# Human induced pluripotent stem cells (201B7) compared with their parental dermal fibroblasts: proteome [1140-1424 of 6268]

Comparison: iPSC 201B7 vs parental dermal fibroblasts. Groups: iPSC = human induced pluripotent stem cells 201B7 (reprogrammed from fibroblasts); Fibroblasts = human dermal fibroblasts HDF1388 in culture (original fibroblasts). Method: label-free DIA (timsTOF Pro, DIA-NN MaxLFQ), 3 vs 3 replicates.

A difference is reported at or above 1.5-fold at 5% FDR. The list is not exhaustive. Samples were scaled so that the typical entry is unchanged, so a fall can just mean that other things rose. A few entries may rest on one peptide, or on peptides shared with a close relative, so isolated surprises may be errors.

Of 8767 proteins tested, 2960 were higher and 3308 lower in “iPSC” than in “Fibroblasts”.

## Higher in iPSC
gene	accession	protein_name	fold	consistent_replicates	q
NSMCE4A	Q9NXX6	Non-structural maintenance of chromosomes element 4 homolog A	5.3-fold	3/3	2e-06
ANP32E	Q9BTT0	Acidic leucine-rich nuclear phosphoprotein 32 family member E	5.3-fold	3/3	3e-07
ATL2	Q8NHH9	Atlastin-2	5.2-fold	3/3	3e-07
RBM33	Q96EV2	RNA-binding protein 33	5.2-fold	3/3	7e-07
PARP1	P09874	Poly [ADP-ribose] polymerase 1	5.2-fold	3/3	2e-07
SIRT1	Q96EB6	NAD-dependent protein deacetylase sirtuin-1	5.2-fold	3/3	1e-06
MAGED4	Q96JG8	Melanoma-associated antigen D4	5.2-fold	3/3	0.0002
MSMO1	Q15800	Methylsterol monooxygenase 1	5.2-fold	3/3	0.0001
CDCA2	Q69YH5	Cell division cycle-associated protein 2	5.2-fold	3/3	0.001
STRBP	Q96SI9	Spermatid perinuclear RNA-binding protein	5.2-fold	3/3	8e-07
ARID4B	Q4LE39	AT-rich interactive domain-containing protein 4B	5.2-fold	3/3	2e-06
NOSIP	Q9Y314	Nitric oxide synthase-interacting protein	5.1-fold	3/3	3e-07
RWDD3	Q9Y3V2	RWD domain-containing protein 3	5.1-fold	3/3	4e-05
DERPC	P0CG12	Decreased expression in renal and prostate cancer protein	5.1-fold	3/3	4e-05
ACAT2	Q9BWD1	Acetyl-CoA acetyltransferase, cytosolic	5.1-fold	3/3	5e-07
ARID2	Q68CP9	AT-rich interactive domain-containing protein 2	5.1-fold	3/3	4e-06
ERC2	O15083	ERC protein 2	5.1-fold	3/3	0.0003
ERCC6L	Q2NKX8	DNA excision repair protein ERCC-6-like	5.1-fold	3/3	9e-06
URB2	Q14146	Unhealthy ribosome biogenesis protein 2 homolog	5-fold	3/3	6e-06
NDC80	O14777	Kinetochore protein NDC80 homolog	5-fold	3/3	5e-05
PAFAH1B3	Q15102	Platelet-activating factor acetylhydrolase IB subunit alpha1	5-fold	3/3	2e-06
H1-1	Q02539	Histone H1.1	5-fold	3/3	9e-07
DDX55	Q8NHQ9	ATP-dependent RNA helicase DDX55	5-fold	3/3	1e-05
RFC2	P35250	Replication factor C subunit 2	5-fold	3/3	1e-06
PHF3	Q92576	PHD finger protein 3	5-fold	3/3	3e-07
FKBP4	Q02790	Peptidyl-prolyl cis-trans isomerase FKBP4	5-fold	3/3	3e-07
FCF1	Q9Y324	rRNA-processing protein FCF1 homolog	5-fold	3/3	5e-05
CETN3	O15182	Centrin-3	5-fold	3/3	2e-05
ANKRD28	O15084	Serine/threonine-protein phosphatase 6 regulatory ankyrin repeat subunit A	5-fold	3/3	0.0003
ERICH1	Q86X53	Glutamate-rich protein 1	5-fold	3/3	5e-06
CHD1	O14646	Chromodomain-helicase-DNA-binding protein 1	5-fold	3/3	7e-05
MRFAP1	Q9Y605	MORF4 family-associated protein 1	5-fold	3/3	0.002
TXNL4A	P83876	Thioredoxin-like protein 4A	5-fold	3/3	4e-06
APBA3	O96018	Amyloid-beta A4 precursor protein-binding family A member 3	5-fold	3/3	0.0002
DDX47	Q9H0S4	Probable ATP-dependent RNA helicase DDX47	5-fold	3/3	2e-06
SIN3A	Q96ST3	Paired amphipathic helix protein Sin3a	4.9-fold	3/3	7e-07
MIS12	Q9H081	Protein MIS12 homolog	4.9-fold	3/3	0.0002
DHX33	Q9H6R0	ATP-dependent RNA helicase DHX33	4.9-fold	3/3	1e-05
CBL	P22681	E3 ubiquitin-protein ligase CBL	4.9-fold	3/3	2e-06
CWC25	Q9NXE8	Pre-mRNA-splicing factor CWC25 homolog	4.9-fold	3/3	0.0004
WDR43	Q15061	WD repeat-containing protein 43	4.9-fold	3/3	6e-07
NACC1	Q96RE7	Nucleus accumbens-associated protein 1	4.9-fold	3/3	2e-06
LRWD1	Q9UFC0	Leucine-rich repeat and WD repeat-containing protein 1	4.9-fold	3/3	2e-05
NXN	Q6DKJ4	Nucleoredoxin	4.8-fold	3/3	6e-05
KIF14	Q15058	Kinesin-like protein KIF14	4.8-fold	3/3	3e-05
SAFB	Q15424	Scaffold attachment factor B1	4.8-fold	3/3	5e-07
TJP2	Q9UDY2	Tight junction protein 2	4.8-fold	3/3	0.0001
PAPOLG	Q9BWT3	Poly(A) polymerase gamma	4.8-fold	3/3	8e-05
PAK1	Q13153	Serine/threonine-protein kinase PAK 1	4.8-fold	3/3	4e-07
BRD3	Q15059	Bromodomain-containing protein 3	4.8-fold	3/3	6e-07
CIAO2A	Q9H5X1	Cytosolic iron-sulfur assembly component 2A	4.8-fold	3/3	0.0001
MAP3K7	O43318	Mitogen-activated protein kinase kinase kinase 7	4.8-fold	3/3	1e-06
GALNT7	Q86SF2	N-acetylgalactosaminyltransferase 7	4.8-fold	3/3	3e-07
DDX42	Q86XP3	ATP-dependent RNA helicase DDX42	4.8-fold	3/3	2e-07
RANBP1	P43487	Ran-specific GTPase-activating protein	4.8-fold	3/3	7e-07
SV2A	Q7L0J3	Synaptic vesicle glycoprotein 2A	4.7-fold	3/3	3e-05
TAF1A	Q15573	TATA box-binding protein-associated factor RNA polymerase I subunit A	4.7-fold	3/3	0.0002
NHERF1	O14745	Na(+)/H(+) exchange regulatory cofactor NHE-RF1	4.7-fold	3/3	7e-07
ACOT7	O00154	Cytosolic acyl coenzyme A thioester hydrolase	4.7-fold	3/3	3e-07
WDR89	Q96FK6	WD repeat-containing protein 89	4.7-fold	3/3	9e-05
IQGAP2	Q13576	Ras GTPase-activating-like protein IQGAP2	4.7-fold	3/3	1e-06
TUT1	Q9H6E5	Speckle targeted PIP5K1A-regulated poly(A) polymerase	4.7-fold	3/3	2e-06
SSNA1	O43805	Microtubule nucleation factor SSNA1	4.7-fold	3/3	3e-06
RAB3D	O95716	Ras-related protein Rab-3D	4.7-fold	3/3	7e-07
POLR2F	P61218	DNA-directed RNA polymerases I, II, and III subunit RPABC2	4.7-fold	3/3	0.002
SLC2A1	P11166	Solute carrier family 2, facilitated glucose transporter member 1	4.7-fold	3/3	1e-05
SELENOH	Q8IZQ5	Selenoprotein H	4.7-fold	3/3	5e-06
AGRN	O00468	Agrin	4.7-fold	3/3	1e-05
ZNF24	P17028	Zinc finger protein 24	4.7-fold	3/3	0.0003
TMCO6	Q96DC7	Transmembrane and coiled-coil domain-containing protein 6	4.7-fold	3/3	4e-05
SRD5A3	Q9H8P0	Polyprenal reductase	4.6-fold	3/3	0.0004
ZNF281	Q9Y2X9	Zinc finger protein 281	4.6-fold	3/3	0.0002

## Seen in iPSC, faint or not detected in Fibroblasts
gene_name	accession	protein_name	replicates_detected
CEP76	Q8TAP6	Centrosomal protein of 76 kDa	3/3
P3H2	Q8IVL5	Prolyl 3-hydroxylase 2	3/3
DCP2	Q8IU60	m7GpppN-mRNA hydrolase	3/3
CKAP2L	Q8IYA6	Cytoskeleton-associated protein 2-like	3/3
CRYM	Q14894	Ketimine reductase mu-crystallin	3/3
NANOG	Q9H9S0	Homeobox protein NANOG	3/3
GYG2	O15488	Glycogenin-2	3/3
PRPS1L1	P21108	Ribose-phosphate pyrophosphokinase 3	3/3
YBX2	Q9Y2T7	Y-box-binding protein 2	3/3
VIL1	P09327	Villin-1	3/3
PIWIL4	Q7Z3Z4	Piwi-like protein 4	3/3
GKAP1	Q5VSY0	G kinase-anchoring protein 1	3/3
LMO4	P61968	LIM domain transcription factor LMO4	3/3
SELENOW	P63302	Selenoprotein W	3/3
MTF2	Q9Y483	Metal-response element-binding transcription factor 2	3/3
ALG6	Q9Y672	Dolichyl pyrophosphate Man9GlcNAc2 alpha-1,3-glucosyltransferase	3/3
GPR143	P51810	G-protein coupled receptor 143	3/3
KLHL25	Q9H0H3	Kelch-like protein 25	3/3
MLLT10	P55197	Protein AF-10	3/3
PPM1H	Q9ULR3	Protein phosphatase 1H	3/3
ZWINT	O95229	Outer kinetochore KNL1 complex subunit ZWINT	3/3
ZNF268	Q14587	Zinc finger protein 268	3/3
NCAPH2	Q6IBW4	Condensin-2 complex subunit H2	3/3
ZNF649	Q9BS31	Zinc finger protein 649	3/3
DTL	Q9NZJ0	Denticleless protein homolog	3/3
SYT6	Q5T7P8	Synaptotagmin-6	3/3
MIS18BP1	Q6P0N0	Mis18-binding protein 1	3/3
CHN1	P15882	N-chimaerin	3/3
ZC4H2	Q9NQZ6	Zinc finger C4H2 domain-containing protein	3/3
ZNF586	Q9NXT0	Zinc finger protein 586	3/3
AP3S2	P59780	AP-3 complex subunit sigma-2	3/3
GNG7	O60262	Guanine nucleotide-binding protein G(I)/G(S)/G(O) subunit gamma-7	3/3
CEP131	Q9UPN4	Centrosomal protein of 131 kDa	3/3
FIGNL1	Q6PIW4	Fidgetin-like protein 1	3/3
KIF5A	Q12840	Kinesin heavy chain isoform 5A	3/3
MED28	Q9H204	Mediator of RNA polymerase II transcription subunit 28	3/3
ZNF770	Q6IQ21	Zinc finger protein 770	3/3
NBDY	A0A0U1RRE5	Negative regulator of P-body association	3/3
SPTBN2	O15020	Spectrin beta chain, non-erythrocytic 2	3/3
AUTS2	Q8WXX7	Autism susceptibility gene 2 protein	3/3
USP44	Q9H0E7	Ubiquitin carboxyl-terminal hydrolase 44	3/3
TGIF1	Q15583	Homeobox protein TGIF1	3/3
SLC38A1	Q9H2H9	Sodium-coupled neutral amino acid symporter 1	3/3
CENPK	Q9BS16	Centromere protein K	3/3
TET3	O43151	Methylcytosine dioxygenase TET3	3/3
ABI3	Q9P2A4	ABI gene family member 3	3/3
ZNF121	P58317	Zinc finger protein 121	3/3
PLCXD1	Q9NUJ7	PI-PLC X domain-containing protein 1	3/3
LCP1	P13796	Plastin-2	3/3
RGPD4	Q7Z3J3	RanBP2-like and GRIP domain-containing protein 4	3/3
CDCA5	Q96FF9	Sororin	3/3
ELAVL2	Q12926	ELAV-like protein 2	3/3
REXO1	Q8N1G1	RNA exonuclease 1 homolog	3/3
CCDC14	Q49A88	Coiled-coil domain-containing protein 14	3/3
FREM2	Q5SZK8	FRAS1-related extracellular matrix protein 2	3/3
KCTD14	Q9BQ13	BTB/POZ domain-containing protein KCTD14	3/3
KLF16	Q9BXK1	Krueppel-like factor 16	3/3
ZNF691	Q5VV52	Zinc finger protein 691	3/3
METTL17	Q9H7H0	Ribosome assembly protein METTL17, mitochondrial	3/3
CYFIP2	Q96F07	Cytoplasmic FMR1-interacting protein 2	3/3
HMGCR	P04035	3-hydroxy-3-methylglutaryl-coenzyme A reductase	3/3
L1CAM	P32004	Neural cell adhesion molecule L1	3/3
RAD51	Q06609	DNA repair protein RAD51 homolog 1	3/3
CCDC88C	Q9P219	Protein Daple	3/3
KCTD15	Q96SI1	BTB/POZ domain-containing protein KCTD15	3/3
SGO1	Q5FBB7	Shugoshin 1	3/3
SMIM24	O75264	Small integral membrane protein 24	3/3
PRKX	P51817	cAMP-dependent protein kinase catalytic subunit PRKX	3/3
BRPF1	P55201	Peregrin	3/3
PROSER1	Q86XN7	Proline and serine-rich protein 1	3/3
ESRP2	Q9H6T0	Epithelial splicing regulatory protein 2	3/3

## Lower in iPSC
gene	accession	protein	fold	consistent_replicates	q
ADRA2A	P08913	Alpha-2A adrenergic receptor	9.1-fold	3/3	0.0008
EEA1	Q15075	Early endosome antigen 1	9.1-fold	3/3	2e-07
MME	P08473	Neprilysin	9.1-fold	3/3	4e-07
SDCBP	O00560	Syntenin-1	9-fold	3/3	1e-05
MAP2K3	P46734	Dual specificity mitogen-activated protein kinase kinase 3	9-fold	2/2	8e-07
MMP2	P08253	72 kDa type IV collagenase	9-fold	3/3	3e-06
PDE3A	Q14432	cGMP-inhibited 3',5'-cyclic phosphodiesterase 3A	9-fold	3/3	2e-05
SNX9	Q9Y5X1	Sorting nexin-9	9-fold	3/3	9e-08
SBDS	Q9Y3A5	Ribosome maturation protein SBDS	9-fold	3/3	5e-08
ATP9A	O75110	Probable phospholipid-transporting ATPase IIA	8.9-fold	3/3	2e-06
SNX21	Q969T3	Sorting nexin-21	8.9-fold	3/3	7e-06
ANGPTL2	Q9UKU9	Angiopoietin-related protein 2	8.8-fold	3/3	1e-06
SERINC3	Q13530	Serine incorporator 3	8.8-fold	3/3	4e-06
SIRT2	Q8IXJ6	NAD-dependent protein deacetylase sirtuin-2	8.8-fold	3/3	9e-06
TMSB10	P63313	Thymosin beta-10	8.7-fold	3/3	0.0006
QNG1	Q5T6V5	Queuosine 5'-phosphate N-glycosylase/hydrolase	8.7-fold	3/3	2e-06
ITGA5	P08648	Integrin alpha-5	8.7-fold	3/3	9e-07
IGFBP6	P24592	Insulin-like growth factor-binding protein 6	8.7-fold	2/2	1e-05
TIMP1	P01033	Metalloproteinase inhibitor 1	8.7-fold	3/3	2e-07
SRSF2	Q01130	Serine/arginine-rich splicing factor 2	8.6-fold	3/3	0.0001
MXRA7	P84157	Matrix-remodeling-associated protein 7	8.6-fold	3/3	3e-06
UAP1L1	Q3KQV9	UDP-N-acetylhexosamine pyrophosphorylase-like protein 1	8.6-fold	3/3	5e-07
ITGAV	P06756	Integrin alpha-V	8.6-fold	3/3	7e-08
CDC42EP3	Q9UKI2	Cdc42 effector protein 3	8.6-fold	3/3	5e-06
IL1RAP	Q9NPH3	Interleukin-1 receptor accessory protein	8.6-fold	3/3	2e-05
CRAT	P43155	Carnitine O-acetyltransferase	8.5-fold	3/3	1e-06
STAT1	P42224	Signal transducer and activator of transcription 1-alpha/beta	8.5-fold	3/3	7e-08
ARSA	P15289	Arylsulfatase A	8.5-fold	3/3	1e-06
LRP10	Q7Z4F1	Low-density lipoprotein receptor-related protein 10	8.5-fold	3/3	2e-07
GSDME	O60443	Gasdermin-E	8.4-fold	3/3	2e-06
CENPB	P07199	Major centromere autoantigen B	8.4-fold	3/3	3e-06
TAGLN2	P37802	Transgelin-2	8.3-fold	3/3	2e-06
ATP8B2	P98198	Phospholipid-transporting ATPase ID	8.3-fold	3/3	1e-05
CTBS	Q01459	Di-N-acetylchitobiase	8.3-fold	3/3	3e-06
PSTPIP2	Q9H939	Proline-serine-threonine phosphatase-interacting protein 2	8.3-fold	3/3	1e-05
EHD1	Q9H4M9	EH domain-containing protein 1	8.3-fold	3/3	3e-07
NPR2	P20594	Atrial natriuretic peptide receptor 2	8.3-fold	3/3	2e-06
CRTC3	Q6UUV7	CREB-regulated transcription coactivator 3	8.2-fold	3/3	6e-06
HMCN1	Q96RW7	Hemicentin-1	8.2-fold	3/3	2e-05
PDIA5	Q14554	Protein disulfide-isomerase A5	8.1-fold	3/3	2e-07
MRPL43	Q8N983	Large ribosomal subunit protein mL43	8.1-fold	2/2	9e-06
STX12	Q86Y82	Syntaxin-12	8.1-fold	3/3	2e-07
PTGES	O14684	Prostaglandin E synthase	8.1-fold	3/3	0.0002
ETHE1	O95571	Persulfide dioxygenase ETHE1, mitochondrial	8.1-fold	3/3	2e-07
ICAM1	P05362	Intercellular adhesion molecule 1	8.1-fold	3/3	8e-07
NIBAN2	Q96TA1	Protein Niban 2	8.1-fold	3/3	6e-08
RHOC	P08134	Rho-related GTP-binding protein RhoC	8.1-fold	3/3	1e-07
ASPH	Q12797	Aspartyl/asparaginyl beta-hydroxylase	8-fold	3/3	1e-07
LNPEP	Q9UIQ6	Leucyl-cystinyl aminopeptidase	7.9-fold	3/3	2e-07
PLCD1	P51178	1-phosphatidylinositol 4,5-bisphosphate phosphodiesterase delta-1	7.9-fold	3/3	3e-05
GSTM2	P28161	Glutathione S-transferase Mu 2	7.9-fold	3/3	4e-07
TMBIM1	Q969X1	Protein lifeguard 3	7.9-fold	2/2	4e-05
TNS3	Q68CZ2	Tensin-3	7.9-fold	3/3	9e-07
GGACT	Q9BVM4	Gamma-glutamylaminecyclotransferase	7.9-fold	3/3	2e-06
SWAP70	Q9UH65	Switch-associated protein 70	7.9-fold	3/3	3e-07
LRP11	Q86VZ4	Low-density lipoprotein receptor-related protein 11	7.8-fold	2/2	0.002
TNS2	Q63HR2	Tensin-2	7.8-fold	3/3	2e-06
PARVA	Q9NVD7	Alpha-parvin	7.8-fold	3/3	6e-07
KLC4	Q9NSK0	Kinesin light chain 4	7.7-fold	3/3	3e-07
CCDC22	O60826	Coiled-coil domain-containing protein 22	7.7-fold	3/3	2e-07
CTSA	P10619	Lysosomal protective protein	7.7-fold	3/3	3e-07
MYDGF	Q969H8	Myeloid-derived growth factor	7.7-fold	3/3	3e-07
PLSCR3	Q9NRY6	Phospholipid scramblase 3	7.7-fold	3/3	5e-07
EFR3A	Q14156	Protein EFR3 homolog A	7.7-fold	3/3	2e-06
TANGO2	Q6ICL3	Transport and Golgi organization protein 2 homolog	7.6-fold	3/3	4e-06
CKAP4	Q07065	Cytoskeleton-associated protein 4	7.6-fold	3/3	7e-08
TLN1	Q9Y490	Talin-1	7.6-fold	3/3	4e-08
POGLUT3	Q7Z4H8	Protein O-glucosyltransferase 3	7.6-fold	3/3	2e-07
NUDT19	A8MXV4	Acyl-coenzyme A diphosphatase NUDT19	7.6-fold	3/3	0.0002
LRP1	Q07954	Prolow-density lipoprotein receptor-related protein 1	7.5-fold	3/3	2e-07
PTGIS	Q16647	Prostacyclin synthase	7.5-fold	3/3	2e-07

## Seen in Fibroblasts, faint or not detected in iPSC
gene_name	accession	name	replicates_detected
FILIP1L	Q4L180	Filamin A-interacting protein 1-like	3/3
MMP1	P03956	Interstitial collagenase	3/3
SCARF2	Q96GP6	Scavenger receptor class F member 2	3/3
SSH1	Q8WYL5	Protein phosphatase Slingshot homolog 1	3/3
OAS2	P29728	2'-5'-oligoadenylate synthase 2	3/3
IL6ST	P40189	Interleukin-6 receptor subunit beta	3/3
MBD2	Q9UBB5	Methyl-CpG-binding domain protein 2	3/3
FAM184A	Q8NB25	Protein FAM184A	3/3
SKOR1	P84550	SKI family transcriptional corepressor 1	3/3
PALMD	Q9NP74	Palmdelphin	3/3
EPHB3	P54753	Ephrin type-B receptor 3	3/3
TRBV14	A0A5B0	T cell receptor beta variable 14	3/3
TMEM117	Q9H0C3	Transmembrane protein 117	3/3
SVEP1	Q4LDE5	Sushi, von Willebrand factor type A, EGF and pentraxin domain-containing protein 1	3/3
CDKN1A	P38936	Cyclin-dependent kinase inhibitor 1	3/3
MTURN	Q8N3F0	Maturin	3/3
NTNG1	Q9Y2I2	Netrin-G1	3/3
KLF4	O43474	Krueppel-like factor 4	3/3
DRC1	Q96MC2	Dynein regulatory complex protein 1	3/3
PLB1	Q6P1J6	Phospholipase B1, membrane-associated	3/3
GLT8D2	Q9H1C3	Glycosyltransferase 8 domain-containing protein 2	3/3
SLC9A9	Q8IVB4	Sodium/hydrogen exchanger 9	3/3
MAP3K7CL	P57077	MAP3K7 C-terminal-like protein	3/3
IGFBP3	P17936	Insulin-like growth factor-binding protein 3	3/3
KCNS2	Q9ULS6	Delayed-rectifier potassium channel regulatory subunit KCNS2	3/3
DOCK8-AS1	Q5T8R8	Uncharacterized protein DOCK8-AS1	3/3
RAB7B	Q96AH8	Ras-related protein Rab-7b	3/3
CASKIN1	Q8WXD9	Caskin-1	3/3
ANKRD13D	Q6ZTN6	Ankyrin repeat domain-containing protein 13D	3/3
SPON2	Q9BUD6	Spondin-2	3/3
AHR	P35869	Aryl hydrocarbon receptor	3/3
DENND2D	Q9H6A0	DENN domain-containing protein 2D	3/3
NAALADL2	Q58DX5	Inactive N-acetylated-alpha-linked acidic dipeptidase-like protein 2	3/3
XPNPEP2	O43895	Xaa-Pro aminopeptidase 2	3/3
ACKR4	Q9NPB9	Atypical chemokine receptor 4	3/3
LPIN3	Q9BQK8	Phosphatidate phosphatase LPIN3	3/3
ADCY9	O60503	Adenylate cyclase type 9	3/3
PPP2R5B	Q15173	Serine/threonine-protein phosphatase 2A 56 kDa regulatory subunit beta isoform	3/3
BMAL2	Q8WYA1	Basic helix-loop-helix ARNT-like protein 2	3/3
ABLIM3	O94929	Actin-binding LIM protein 3	3/3
CFAP47	Q6ZTR5	Cilia- and flagella-associated protein 47	3/3
ANKS3	Q6ZW76	Ankyrin repeat and SAM domain-containing protein 3	3/3
PSG4	Q00888	Pregnancy-specific beta-1-glycoprotein 4	3/3
ZNF20	P17024	Zinc finger protein 20	3/3
C1QTNF5	Q9BXJ0	Complement C1q tumor necrosis factor-related protein 5	3/3
DSEL	Q8IZU8	Dermatan-sulfate epimerase-like protein	3/3
PPP1R3G	B7ZBB8	Protein phosphatase 1 regulatory subunit 3G	3/3
LTBR	P36941	Tumor necrosis factor receptor superfamily member 3	3/3
MUC16	Q8WXI7	Mucin-16	3/3
SPTBN4	Q9H254	Spectrin beta chain, non-erythrocytic 4	3/3
CSF1	P09603	Macrophage colony-stimulating factor 1	3/3
IL11RA	Q14626	Interleukin-11 receptor subunit alpha	3/3
BTN3A3	O00478	Butyrophilin subfamily 3 member A3	3/3
CYGB	Q8WWM9	Cytoglobin	3/3
CSMD2	Q7Z408	CUB and sushi domain-containing protein 2	3/3
PCDHB1	Q9Y5F3	Protocadherin beta-1	3/3
CLEC2B	Q92478	C-type lectin domain family 2 member B	3/3
MRAS	O14807	Ras-related protein M-Ras	3/3
FZD1	Q9UP38	Frizzled-1	3/3
ZNF541	Q9H0D2	Zinc finger protein 541	3/3
SAMD4A	Q9UPU9	Protein Smaug homolog 1	3/3
HBP1	O60381	HMG box-containing protein 1	3/3
CDH9	Q9ULB4	Cadherin-9	3/3
CCDC88B	A6NC98	Coiled-coil domain-containing protein 88B	3/3
CLIC3	O95833	Chloride intracellular channel protein 3	3/3
RGS3	P49796	Regulator of G-protein signaling 3	3/3
STEAP4	Q687X5	Metalloreductase STEAP4	3/3
S1PR3	Q99500	Sphingosine 1-phosphate receptor 3	3/3
ARHGAP24	Q8N264	Rho GTPase-activating protein 24	3/3
ITPRID2	P28290	Protein ITPRID2	3/3
SLFN11	Q7Z7L1	Schlafen family member 11	3/3